CDK19 (Cyclin-dependent kinase 19), Homo sapiens

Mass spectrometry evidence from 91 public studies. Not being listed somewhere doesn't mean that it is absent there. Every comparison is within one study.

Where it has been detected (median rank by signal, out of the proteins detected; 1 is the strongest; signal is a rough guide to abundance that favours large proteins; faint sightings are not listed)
• Merkel cell carcinoma xenograft tumor (Homo sapiens with Mus musculus); #3100 of 11000 (1 study)
• VCaP cells; #2500 of 6300 (2 studies, 2200 to 2800)
• BT-20 cells; #3100 of 8100 (1 study)
• SEM cells; #3300 of 8100 (1 study)
• HFFF-TERT fibroblasts (Homo sapiens with human cytomegalovirus); #2800 of 5800 (1 study)
• 22Rv1 cells; #3100 of 6300 (4 studies, 1700 to 4100)
• iPSC-derived dopaminergic neurons; #3800 of 8800 (1 study)
• THP-1 macrophages (Homo sapiens with Vaccinia virus); #3500 of 7200 (1 study)
• HEL cells; #3100 of 5500 (1 study)
• fibroblasts (Homo sapiens with Murine respirovirus); #3600 of 7300 (1 study)
• NT2-D1 cells; #2900 of 4800 (1 study)
• fibroblasts; #3600 of 7300 (1 study)
• TEX cells; #3600 of 6800 (1 study)
• AsPC-1 cells; #3600 of 6700 (1 study)
• T-ALL cells; #3900 of 7500 (1 study)
• THP-1 macrophages; #3400 of 5500 (3 studies, 3300 to 3500)
• adrenal gland; #3600 of 6300 (1 study)
• BT-549 cells; #4000 of 7200 (2 studies, 3800 to 4300)
• THP-1 cells; #3700 of 5900 (3 studies, 3100 to 4100)
• SH-SY5Y cells; #4600 of 8900 (6 studies, 3800 to 6100)
• KBM-7 cells; #4200 of 7500 (1 study)
• trophectoderm-like cells; #4600 of 8600 (1 study)
• cervical squamous cell carcinoma cells; #3900 of 6300 (1 study)
• NCI-H660 cells; #4900 of 9500 (1 study)
• LNCaP cells; #4100 of 6600 (3 studies, 3400 to 4800)
• iPSC-derived macrophages; #4900 of 9100 (1 study)
• peripheral blood leukemia cells; #3900 of 5800 (1 study)
• A549 cells; #4400 of 7000 (2 studies, 3400 to 5300)
• ARPE-19 cells; #4800 of 8300 (1 study)
• renal proximal tubular epithelial cells (Homo sapiens with BK polyomavirus); #4600 of 7500 (1 study)
• neurons; #4000 of 5800 (1 study)
• medulloblastoma; #4800 of 8200 (1 study)
• double-positive cells; #4000 of 5800 (1 study)
• telencephalic organoids; #4100 of 5900 (1 study)
• MCF-7 cells; #4500 of 7200 (5 studies, 3500 to 4900)
• medulloblastoma tumor; #4900 of 8300 (1 study)
• Ramos cells; #4400 of 6800 (1 study)
• RCC4 cells; #4300 of 6300 (1 study)
• renal proximal tubular epithelial cells; #4700 of 7500 (1 study)
• H441 cells; #4800 of 7600 (1 study)
• induced pluripotent stem cells; #4900 of 7800 (1 study)
• prostate cancer cells; #5500 of 9600 (1 study)
• HEK293T cells; #5000 of 7900 (2 studies, 4800 to 5200)
• HCT116 cells; #5900 of 11000 (1 study)
• LNCaP AI cells; #4700 of 6700 (1 study)
• SK-N-BE(2) cells; #5000 of 7600 (1 study)
• Ewing sarcoma cells; #4900 of 7300 (1 study)
• HUVEC; #5300 of 8500 (1 study)
• urothelial cells; #5000 of 7500 (1 study)
• lung endothelial cells; #5400 of 8500 (1 study)
• Calu-3 cells (Homo sapiens with Severe acute respiratory syndrome coronavirus 2); #5000 of 7400 (1 study)
• kidney endothelial cells; #5400 of 8500 (1 study)
• urothelial cells (Homo sapiens with BK polyomavirus); #5100 of 7500 (1 study)
• MD55A3 cells; #5100 of 7700 (1 study)
• KYSE-270 cells; #5300 of 8300 (1 study)
• brain endothelial cells; #5400 of 8500 (1 study)
• PC-3 cells; #5600 of 9000 (1 study)
• HEK293 cells; #5800 of 9500 (2 studies, 5500 to 6000)
• blood outgrowth endothelial cells; #5400 of 8300 (1 study)
• aortic endothelial cells; #5500 of 8600 (1 study)
• lung; #5600 of 8800 (1 study)
• cultured cancer cells; #5500 of 8300 (1 study)
• D283 Med cells; #6000 of 9600 (1 study)
• PANC-1 cells; #5500 of 8200 (2 studies, 5300 to 5700)
• leukemic stem/progenitor cells; #5400 of 7800 (1 study)
• MDA-MB-468 cells; #6400 of 11000 (1 study)
• OCI-Ly1 cells; #5500 of 7900 (1 study)
• liver endothelial cells; #5700 of 8400 (1 study)
• head and neck squamous cell carcinoma tumor; #6100 of 9200 (1 study)
• lentoid bodies; #6100 of 8700 (1 study)
• Huh7 cells; #7400 of 11000 (1 study)

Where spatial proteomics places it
• nucleus; NCI-H1975 cells

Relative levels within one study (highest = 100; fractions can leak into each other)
• MCF7 cells 100, HCC1569 cells 85, HCC70 cells 78, BT-549 cells 66, down to HCC1937 cells 54
• 380 cells 100, COG-LL-319h cells 99, Kasumi-10 cells 90, Kasumi-9 cells 82, down to PEER cells 33

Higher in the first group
• 22Rv1 prostate cancer cells vs benign RWPE-1 cells, both in MEM [human 22Rv1 prostate cancer cells vs human RWPE-1 benign prostate epithelial cells]: 4.9× (n=3)
• osteogenic induction for 14 days vs growth medium (day 0), mock control cells [human ASC/TERT1 adipose-derived mesenchymal stem cells carrying an empty vector]: 1.7× (n=3)
• cortical organoids (IDMA medium) vs undifferentiated iPSCs [10-week cortical organoids differentiated from human induced pluripotent stem cells vs human induced pluripotent stem cells (UCLiOO017-A-1 line)]: quantified only in IDMA organoid (n=3)
• COX6B1 knockout vs wild type [human HEK293 cells]: 1.6× (n=3)
• day 4 vs day 0 of neuronal differentiation [H9 human embryonic stem cells differentiating into induced neurons by NGN2 induction]: 1.5× (n=2)
• day 6 vs day 0 of neuronal differentiation [H9 human embryonic stem cells differentiating into induced neurons by NGN2 induction]: 1.7× (n=2)
• day 8 vs day 0 of neuronal differentiation [H9 human embryonic stem cells differentiating into induced neurons by NGN2 induction]: 1.6× (n=2)
• day 10 vs day 0 of neuronal differentiation [H9 human embryonic stem cells differentiating into induced neurons by NGN2 induction]: 1.3× (n=2)
• day 12 vs day 0 of neuronal differentiation [H9 human embryonic stem cells differentiating into induced neurons by NGN2 induction]: 1.6× (n=2)
• LNCaP prostate cancer cells vs benign RWPE-1 cells, both in MEM [human LNCaP prostate cancer cells vs human RWPE-1 benign prostate epithelial cells]: 2.5× (n=3)
• large cell neuroendocrine carcinoma vs adenocarcinoma [early-stage non-small cell lung cancer tumours]: 1.5× (n=10)
• long-term estrogen-deprived (LTED) cells in their own estrogen-free medium vs parental cells in normal medium [human MCF7 breast cancer cells]: 2× (n=3)
• day 120 vs day 40 in hSYN1::dTomato+ neurons [hSYN1::dTomato-positive cells FACS-sorted from telencephalic organoids grown from human H9 dual reporter stem cells]: 1.5× (n=3)
• PC3 prostate cancer cells vs benign RWPE-1 cells, both in MEM [human PC3 prostate cancer cells vs human RWPE-1 benign prostate epithelial cells]: 1.9× (n=3)
• day 3 vs day 0 of neuronal induction, 2D culture [human ReNcell neural stem cells differentiated into neurons]: 1.7× (n=2)
• differentiated vs undifferentiated, wild type [human SH-SY5Y neuroblastoma cells]: 2.8× (n=3)
• hypoxia vs normoxia, both at pH 7.4 [human SW1222 colorectal cancer cells]: 3.4× (n=3)
• hypoxia vs normoxia, both at pH 6.4 [human SW1222 colorectal cancer cells]: 2.4× (n=3)
• 2% DMSO vs N2B27 medium without DMSO [human naive pluripotent stem cells differentiated in 2D culture toward trophectoderm]: 1.6×

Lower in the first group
• EBV infection (2 days) vs uninfected [primary B cells isolated from human peripheral blood and cultured]: 1.5× (n=3)
• EBV infection (4 days) vs uninfected [primary B cells isolated from human peripheral blood and cultured]: 1.5× (n=3)
• Inflachromene (5 days) vs untreated [proliferative early-passage human IMR90 lung fibroblasts]: 2.3× (n=3)
• DMAG-17 (3 days) vs untreated [proliferative early-passage human IMR90 lung fibroblasts]: 3.7× (n=3)
• serum starvation (0.01% FBS, 1 day) vs complete medium [proliferative early-passage human IMR90 lung fibroblasts]: 1.6× (n=3)
• day 15 of differentiation vs day 0, wild type [human LUHMES cells differentiated towards neurons in culture]: 2.3× (n=3)
• differentiation for 10 days vs undifferentiated, wild type [human SH-SY5Y neuroblastoma cells]: 1.9× (n=3)
• MPP8 knockout vs non-targeting control [human SK-N-BE2 neuroblastoma cells expressing Cas9]: quantified only in NTC control (n=3)
• 500 nM decitabine vs untreated [human SKOV3-IP1 ovarian cancer cells]: 2.2× (n=3)

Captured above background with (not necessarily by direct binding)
• PLK1-3HA pull-down vs control pull-down [anti-HA pull-downs from human cultured cells arrested in mitosis with nocodazole and treated with BI-2536]: quantified only in PLK1-3HA (n=6)
• 1 µM XO44 probe vs no probe (DMSO only) [XO44 probe pull-downs from human MV4-11 cells]: quantified only in Probe only (n=2)

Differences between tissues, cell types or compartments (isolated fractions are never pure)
• nuclear vs cytoplasmic fraction, mock-infected [Homo sapiens foreskin fibroblasts]: 7.3× higher (n=3)
• PC3 vs 22RV1 cells, both vehicle controls in full medium [Homo sapiens]: 6.8× lower (n=2)